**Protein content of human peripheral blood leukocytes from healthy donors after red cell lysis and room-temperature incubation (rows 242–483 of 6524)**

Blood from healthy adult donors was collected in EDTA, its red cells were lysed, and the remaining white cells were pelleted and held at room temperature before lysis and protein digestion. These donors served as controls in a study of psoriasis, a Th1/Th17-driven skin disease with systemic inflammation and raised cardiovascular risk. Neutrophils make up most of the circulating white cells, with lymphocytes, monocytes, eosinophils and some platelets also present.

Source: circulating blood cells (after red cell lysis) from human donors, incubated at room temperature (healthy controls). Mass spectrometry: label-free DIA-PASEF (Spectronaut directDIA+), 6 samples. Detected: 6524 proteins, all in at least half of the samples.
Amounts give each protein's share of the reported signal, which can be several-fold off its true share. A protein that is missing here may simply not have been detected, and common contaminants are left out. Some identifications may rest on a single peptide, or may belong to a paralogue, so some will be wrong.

- MIF – Macrophage migration inhibitory factor [P14174]  0.061%
- NOD2 – Nucleotide-binding oligomerization domain-containing protein 2 [Q9HC29]  0.059%
- HNRNPU – Heterogeneous nuclear ribonucleoprotein U [Q00839]  0.059%
- CYBA – Cytochrome b-245 light chain [P13498]  0.059%
- EPX – Eosinophil peroxidase [P11678]  0.058%
- RTN4 – Reticulon-4 [Q9NQC3]  0.058%
- PEBP1 – Phosphatidylethanolamine-binding protein 1 [P30086]  0.058%
- PRDX3 – Thioredoxin-dependent peroxide reductase, mitochondrial [P30048]  0.058%
- CD47 – Leukocyte surface antigen CD47 [Q08722]  0.058%
- PGLS – 6-phosphogluconolactonase [O95336]  0.057%
- RNPEP – Aminopeptidase B [Q9H4A4]  0.057%
- ANXA4 – Annexin A4 [P09525]  0.057%
- COX5B – Cytochrome c oxidase subunit 5B, mitochondrial [P10606]  0.056%
- PGM1 – Phosphoglucomutase-1 [P36871]  0.055%
- SOD2 – Superoxide dismutase [Mn], mitochondrial [P04179]  0.055%
- FMNL1 – Formin-like protein 1 [O95466]  0.055%
- ARL8A – ADP-ribosylation factor-like protein 8A [Q96BM9]  0.055%
- CCT8 – T-complex protein 1 subunit theta [P50990]  0.055%
- UBE2N – Ubiquitin-conjugating enzyme E2 N [P61088]  0.054%
- LASP1 – LIM and SH3 domain protein 1 [Q14847]  0.054%
- RNPEPL1 – Aminopeptidase RNPEPL1 [Q9HAU8]  0.054%
- VASP – Vasodilator-stimulated phosphoprotein [P50552]  0.054%
- RP2 – Protein XRP2 [O75695]  0.054%
- SH3BP1 – SH3 domain-binding protein 1 [Q9Y3L3]  0.053%
- ARPC3 – Actin-related protein 2/3 complex subunit 3 [O15145]  0.053%
- GMFG – Glia maturation factor gamma [O60234]  0.053%
- SPTAN1 – Spectrin alpha chain, non-erythrocytic 1 [A0A0D9SGF6]  0.053%
- BIN2 – Bridging integrator 2 [Q9UBW5]  0.053%
- NAGK – N-acetyl-D-glucosamine kinase [Q9UJ70]  0.053%
- PARK7 – Parkinson disease protein 7 [Q99497]  0.053%
- SRSF3 – Serine/arginine-rich splicing factor 3 [P84103]  0.053%
- TUBB4B – Tubulin beta-4B chain [P68371]  0.053%
- PLEK – Pleckstrin [P08567]  0.052%
- PCBP2 – Poly(rC)-binding protein 2 [Q15366]  0.051%
- CYRIB – CYFIP-related Rac1 interactor B [Q9NUQ9]  0.051%
- CDA – Cytidine deaminase [P32320]  0.051%
- KPNB1 – Importin subunit beta-1 [Q14974]  0.051%
- HNRNPH1 – Heterogeneous nuclear ribonucleoprotein H [P31943]  0.05%
- ANXA2 – Annexin A2 [P07355]  0.05%
- RBMX – RNA-binding motif protein, X chromosome [P38159]  0.05%
- PYCARD – Apoptosis-associated speck-like protein containing a CARD [Q9ULZ3]  0.05%
- PPIH – Peptidyl-prolyl cis-trans isomerase H [O43447]  0.05%
- ANP32B – Acidic leucine-rich nuclear phosphoprotein 32 family member B [Q92688]  0.05%
- PSMA7 – Proteasome subunit alpha type-7 [O14818]  0.05%
- EHD1 – EH domain-containing protein 1 [Q9H4M9]  0.05%
- IGHG1 – Immunoglobulin heavy constant gamma 1 [P01857]  0.049%
- PGM2 – Phosphopentomutase [Q96G03]  0.049%
- F13A1 – Coagulation factor XIII A chain [P00488]  0.049%
- SRI – Sorcin [P30626]  0.049%
- WIPF1 – WAS/WASL-interacting protein family member 1 [O43516]  0.048%
- GYG1 – Glycogenin-1 [P46976]  0.048%
- SUB1 – Activated RNA polymerase II transcriptional coactivator p15 [P53999]  0.048%
- FKBP1A – Peptidyl-prolyl cis-trans isomerase FKBP1A [P62942]  0.048%
- CHI3L1 – Chitinase-3-like protein 1 [P36222]  0.047%
- EEF1G – Elongation factor 1-gamma [P26641]  0.047%
- CTSD – Cathepsin D [P07339]  0.047%
- GLRX – Glutaredoxin-1 [P35754]  0.047%
- LMNA – Prelamin-A/C [P02545]  0.047%
- RAB1B – Ras-related protein Rab-1B [Q9H0U4]  0.047%
- HSPA1L – Heat shock 70 kDa protein 1-like [P34931]  0.046%
- APEX1 – DNA repair nuclease/redox regulator APEX1 [P27695]  0.046%
- ACLY – ATP-citrate synthase [P53396]  0.046%
- LSP1 – Lymphocyte-specific protein 1 [P33241]  0.046%
- IGHG2 – Immunoglobulin heavy constant gamma 2 [P01859]  0.046%
- SEPTIN7 – Septin-7 [Q16181]  0.045%
- GNG2 – Guanine nucleotide-binding protein G(I)/G(S)/G(O) subunit gamma-2 [P59768]  0.045%
- RSU1 – Ras suppressor protein 1 [Q15404]  0.044%
- YWHAQ – 14-3-3 protein theta [P27348]  0.044%
- HBG1 – Hemoglobin subunit gamma-1 [P69891]  0.044%
- HP1BP3 – Heterochromatin protein 1-binding protein 3 [Q5SSJ5]  0.044%
- SRSF7 – Serine/arginine-rich splicing factor 7 [Q16629]  0.043%
- CAPZA1 – F-actin-capping protein subunit alpha-1 [P52907]  0.043%
- CA2 – Carbonic anhydrase 2 [P00918]  0.043%
- ACTG1 – Actin gamma 1 [I3L4N8]  0.042%
- GLOD4 – Glyoxalase domain containing 4 [I3L3Q4]  0.042%
- VNN2 – Pantetheine hydrolase VNN2 [O95498]  0.042%
- S100A10 – Protein S100-A10 [P60903]  0.041%
- CYB5R3 – NADH-cytochrome b5 reductase 3 [P00387]  0.041%
- CLTC – Clathrin heavy chain 1 [Q00610]  0.041%
- ESD – S-formylglutathione hydrolase [P10768]  0.041%
- FABP5 – Fatty acid-binding protein 5 [Q01469]  0.041%
- MAPRE1 – Microtubule-associated protein RP/EB family member 1 [Q15691]  0.041%
- TBCA – Tubulin-specific chaperone A [O75347]  0.04%
- LYPLA1 – Acyl-protein thioesterase 1 [O75608]  0.04%
- PSMB1 – Proteasome subunit beta type-1 [P20618]  0.04%
- ATP6V1B2 – V-type proton ATPase subunit B, brain isoform [P21281]  0.04%
- ORM1 – Alpha-1-acid glycoprotein 1 [P02763]  0.04%
- ICAM3 – Intercellular adhesion molecule 3 [P32942]  0.039%
- TSN – Translin [Q15631]  0.039%
- NHERF1 – Na(+)/H(+) exchange regulatory cofactor NHE-RF1 [O14745]  0.039%
- FCGR3A – Fc gamma receptor IIIa [A0A8V8TPL1]  0.039%
- RPL7 – Large ribosomal subunit protein uL30 [P18124]  0.039%
- HNRNPL – Heterogeneous nuclear ribonucleoprotein L [P14866]  0.039%
- IDH1 – Isocitrate dehydrogenase [NADP] cytoplasmic [O75874]  0.039%
- SPTBN1 – Spectrin beta chain, non-erythrocytic 1 [Q01082]  0.038%
- HNRNPM – Heterogeneous nuclear ribonucleoprotein M [P52272]  0.038%
- UBE2I – SUMO-conjugating enzyme UBC9 [P63279]  0.038%
- CAPNS1 – Calpain small subunit 1 [P04632]  0.038%
- COX4I1 – Cytochrome c oxidase subunit 4 isoform 1, mitochondrial [P13073]  0.038%
- CCT6A – T-complex protein 1 subunit zeta [P40227]  0.038%
- RPS14 – Small ribosomal subunit protein uS11 [P62263]  0.038%
- RPLP0 – Large ribosomal subunit protein uL10 [P05388]  0.037%
- SOD1 – Superoxide dismutase [Cu-Zn] [P00441]  0.037%
- IL16 – Pro-interleukin-16 [Q14005]  0.037%
- PSMA6 – Proteasome subunit alpha type-6 [P60900]  0.037%
- IDH2 – Isocitrate dehydrogenase [NADP], mitochondrial [P48735]  0.037%
- RPL10 – Large ribosomal subunit protein uL16 [P27635]  0.037%
- RPS3 – Small ribosomal subunit protein uS3 [P23396]  0.037%
- XRCC6 – X-ray repair cross-complementing protein 6 [P12956]  0.036%
- TF – Serotransferrin [P02787]  0.036%
- SLC2A3 – Solute carrier family 2, facilitated glucose transporter member 3 [P11169]  0.036%
- PTBP1 – Polypyrimidine tract-binding protein 1 [P26599]  0.036%
- RAP2A – Ras-related protein Rap-2a [P10114]  0.036%
- RAB3D – Ras-related protein Rab-3D [O95716]  0.036%
- LMNB2 – Lamin-B2 [Q03252]  0.036%
- VPS35 – Vacuolar protein sorting-associated protein 35 [Q96QK1]  0.036%
- PDCD6IP – Programmed cell death 6-interacting protein [Q8WUM4]  0.036%
- WAS – Actin nucleation-promoting factor WAS [P42768]  0.036%
- TMX1 – Thioredoxin-related transmembrane protein 1 [Q9H3N1]  0.036%
- ALOX5AP – Arachidonate 5-lipoxygenase-activating protein [P20292]  0.035%
- CEACAM8 – Cell adhesion molecule CEACAM8 [P31997]  0.035%
- NCL – Nucleolin [A0A7I2V3F3]  0.035%
- HCLS1 – Hematopoietic lineage cell-specific protein [P14317]  0.035%
- ASAH1 – Acid ceramidase [Q13510]  0.035%
- RPL6 – Large ribosomal subunit protein eL6 [Q02878]  0.035%
- RPSA – Small ribosomal subunit protein uS2 [P08865]  0.035%
- HSPA9 – Stress-70 protein, mitochondrial [P38646]  0.035%
- LIMS1 – LIM and senescent cell antigen-like-containing domain protein 1 [P48059]  0.035%
- SEPTIN9 – Septin-9 [Q9UHD8]  0.035%
- ERH – Enhancer of rudimentary homolog [P84090]  0.034%
- PDIA6 – Protein disulfide-isomerase A6 [Q15084]  0.034%
- NAPA – Alpha-soluble NSF attachment protein [P54920]  0.034%
- RPS19 – Small ribosomal subunit protein eS19 [P39019]  0.034%
- MGAM – Maltase-glucoamylase [O43451]  0.034%
- HDGF – Hepatoma-derived growth factor [P51858]  0.034%
- AMPD3 – AMP deaminase 3 [Q01432]  0.034%
- EEF1D – Elongation factor 1-delta [P29692]  0.034%
- ALOX5 – Polyunsaturated fatty acid 5-lipoxygenase [P09917]  0.033%
- ILK – Scaffold protein ILK [Q13418]  0.033%
- APRT – Adenine phosphoribosyltransferase [P07741]  0.033%
- RPLP2 – Large ribosomal subunit protein P2 [P05387]  0.033%
- OSTF1 – Osteoclast-stimulating factor 1 [Q92882]  0.033%
- ANK1 – Ankyrin-1 [P16157]  0.033%
- SPTB – Spectrin beta chain, erythrocytic [P11277]  0.033%
- CYP4F3 – Cytochrome P450 4F3 [Q08477]  0.033%
- HVCN1 – Voltage-gated hydrogen channel 1 [Q96D96]  0.033%
- CTSS – Cathepsin S [P25774]  0.032%
- RAB31 – Ras-related protein Rab-31 [Q13636]  0.032%
- CCT3 – T-complex protein 1 subunit gamma [P49368]  0.032%
- RPS21 – Small ribosomal subunit protein eS21 [P63220]  0.032%
- CLC – Galectin-10 [Q05315]  0.032%
- ST13 – Hsc70-interacting protein [P50502]  0.032%
- GP1BB – Platelet glycoprotein Ib beta chain [P13224]  0.032%
- DBI – Acyl-CoA-binding protein [P07108]  0.032%
- PUM3 – Pumilio homolog 3 [Q15397]  0.032%
- ACSL1 – Long-chain-fatty-acid--CoA ligase 1 [P33121]  0.032%
- TMPO – Lamina-associated polypeptide 2, isoforms beta/gamma [P42167]  0.032%
- SET – Protein SET [Q01105]  0.032%
- PA2G4 – Proliferation-associated protein 2G4 [Q9UQ80]  0.032%
- ETHE1 – Persulfide dioxygenase ETHE1, mitochondrial [O95571]  0.032%
- MYO1F – Unconventional myosin-If [O00160]  0.032%
- ENO3 – Beta-enolase [P13929]  0.031%
- PSMA1 – Proteasome subunit alpha type-1 [P25786]  0.031%
- SNRPD2 – Small nuclear ribonucleoprotein Sm D2 [P62316]  0.031%
- VDAC3 – Non-selective voltage-gated ion channel VDAC3 [Q9Y277]  0.031%
- GUSB – Beta-glucuronidase [P08236]  0.031%
- GRB2 – Growth factor receptor-bound protein 2 [P62993]  0.031%
- SQOR – Sulfide:quinone oxidoreductase, mitochondrial [Q9Y6N5]  0.031%
- UNC13D – Protein unc-13 homolog D [Q70J99]  0.03%
- HNRNPUL2 – Heterogeneous nuclear ribonucleoprotein U-like protein 2 [Q1KMD3]  0.03%
- EIF4A1 – Eukaryotic initiation factor 4A-I [P60842]  0.03%
- MVP – Major vault protein [Q14764]  0.03%
- TYMP – Thymidine phosphorylase [P19971]  0.03%
- LMAN2 – Vesicular integral-membrane protein VIP36 [Q12907]  0.03%
- CNDP2 – Cytosolic non-specific dipeptidase [Q96KP4]  0.03%
- RPL4 – Large ribosomal subunit protein uL4 [P36578]  0.029%
- CTSZ – Cathepsin Z [Q9UBR2]  0.029%
- RPS12 – Small ribosomal subunit protein eS12 [P25398]  0.029%
- ACO2 – Aconitate hydratase, mitochondrial [Q99798]  0.029%
- GANAB – Neutral alpha-glucosidase AB [Q14697]  0.029%
- PDLIM1 – PDZ and LIM domain protein 1 [O00151]  0.029%
- STK10 – Serine/threonine-protein kinase 10 [O94804]  0.029%
- IQGAP2 – Ras GTPase-activating-like protein IQGAP2 [Q13576]  0.029%
- GP1BA – Platelet glycoprotein Ib alpha chain [P07359]  0.029%
- SPTA1 – Spectrin alpha chain, erythrocytic 1 [P02549]  0.029%
- CD44 – CD44 antigen [P16070]  0.029%
- RALB – Ras-related protein Ral-B [P11234]  0.028%
- PLP2 – Proteolipid protein 2 [Q04941]  0.028%
- COX5A – Cytochrome c oxidase subunit 5A, mitochondrial [P20674]  0.028%
- PLEC – Plectin [E9PMV1]  0.028%
- OLR1 – Oxidized low-density lipoprotein receptor 1 [P78380]  0.028%
- DDB1 – DNA damage-binding protein 1 [Q16531]  0.028%
- SNRPD3 – Small nuclear ribonucleoprotein Sm D3 [P62318]  0.028%
- DDX5 – Probable ATP-dependent RNA helicase DDX5 [P17844]  0.028%
- ANP32E – Acidic leucine-rich nuclear phosphoprotein 32 family member E [Q9BTT0]  0.028%
- RPS18 – Small ribosomal subunit protein uS13 [P62269]  0.028%
- ARHGAP1 – Rho GTPase-activating protein 1 [Q07960]  0.028%
- BST1 – ADP-ribosyl cyclase/cyclic ADP-ribose hydrolase 2 [Q10588]  0.028%
- RACK1 – Small ribosomal subunit protein RACK1 [P63244]  0.028%
- MAPK1 – Mitogen-activated protein kinase 1 [P28482]  0.028%
- APOA1 – Apolipoprotein A-I [P02647]  0.028%
- DECR1 – 2,4-dienoyl-CoA reductase [(3E)-enoyl-CoA-producing], mitochondrial [Q16698]  0.028%
- SAMHD1 – Deoxynucleoside triphosphate triphosphohydrolase SAMHD1 [Q9Y3Z3]  0.027%
- RPS25 – Small ribosomal subunit protein eS25 [P62851]  0.027%
- HBE1 – Hemoglobin subunit epsilon [P02100]  0.027%
- VDAC2 – Non-selective voltage-gated ion channel VDAC2 [P45880]  0.027%
- PAK2 – Serine/threonine-protein kinase PAK 2 [Q13177]  0.027%
- RHOG – Rho-related GTP-binding protein RhoG [P84095]  0.027%
- PSMB4 – Proteasome subunit beta type-4 [P28070]  0.027%
- COPB2 – Coatomer subunit beta' [P35606]  0.027%
- HADHA – Trifunctional enzyme subunit alpha, mitochondrial [P40939]  0.027%
- LGALS3 – Galectin-3 [P17931]  0.027%
- SDK2 – Protein sidekick-2 [Q58EX2]  0.027%
- CCT2 – T-complex protein 1 subunit beta [P78371]  0.027%
- SRSF1 – Serine/arginine-rich splicing factor 1 [Q07955]  0.027%
- ATP2A3 – Sarcoplasmic/endoplasmic reticulum calcium ATPase 3 [Q93084]  0.027%
- GPX1 – Glutathione peroxidase 1 [P07203]  0.027%
- STX7 – Syntaxin-7 [O15400]  0.027%
- SLC25A5 – ADP/ATP translocase 2 [P05141]  0.027%
- APBB1IP – Amyloid beta A4 precursor protein-binding family B member 1-interacting protein [Q7Z5R6]  0.027%
- COTL1 – Coactosin-like protein [Q14019]  0.026%
- HEBP2 – Heme-binding protein 2 [Q9Y5Z4]  0.026%
- PPP2CB – Serine/threonine-protein phosphatase 2A catalytic subunit beta isoform [P62714]  0.026%
- SAR1A – Small COPII coat GTPase SAR1A [Q9NR31]  0.026%
- DDX39B – Spliceosome RNA helicase DDX39B [Q13838]  0.026%
- GDI1 – Rab GDP dissociation inhibitor alpha [P31150]  0.026%
- COX7C – Cytochrome c oxidase subunit 7C, mitochondrial [P15954]  0.026%
- PDCD10 – Programmed cell death protein 10 [Q9BUL8]  0.026%
- ARHGAP45 – Rho GTPase-activating protein 45 [Q92619]  0.026%
- ILF2 – Interleukin enhancer-binding factor 2 [Q12905]  0.026%
- PTPA – Serine/threonine-protein phosphatase 2A activator [Q15257]  0.026%
- NCF1 – Neutrophil cytosol factor 1 [P14598]  0.026%
- HNRNPR – Heterogeneous nuclear ribonucleoprotein R [O43390]  0.026%
- BLVRA – Biliverdin reductase A [P53004]  0.025%
- COX7A2 – Cytochrome c oxidase subunit 7A2, mitochondrial [P14406]  0.025%
- UBE2L3 – Ubiquitin-conjugating enzyme E2 L3 [P68036]  0.025%
- CFP – Properdin [P27918]  0.025%
- PSMA5 – Proteasome subunit alpha type-5 [P28066]  0.025%
- ILF3 – Interleukin enhancer-binding factor 3 [Q12906]  0.025%
- PSMA4 – Proteasome subunit alpha type-4 [P25789]  0.025%
- TPD52L2 – Tumor protein D54 [O43399]  0.025%
- ACAA2 – 3-ketoacyl-CoA thiolase, mitochondrial [P42765]  0.025%